atpG, ATP synthase gamma chain in Mycolicibacterium smegmatis [A0R201]

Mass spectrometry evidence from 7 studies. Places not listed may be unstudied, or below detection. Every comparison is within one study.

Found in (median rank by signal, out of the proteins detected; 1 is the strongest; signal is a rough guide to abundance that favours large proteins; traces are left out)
* cultured cells  #300 of 3200 (6 studies, 150 to 540)

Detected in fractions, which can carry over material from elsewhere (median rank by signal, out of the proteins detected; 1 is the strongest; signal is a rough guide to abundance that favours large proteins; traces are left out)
* cultured cells, ribosomes  #92 of 3100 (1 study)
* cultured cells, soluble fraction  #190 of 1600 (1 study)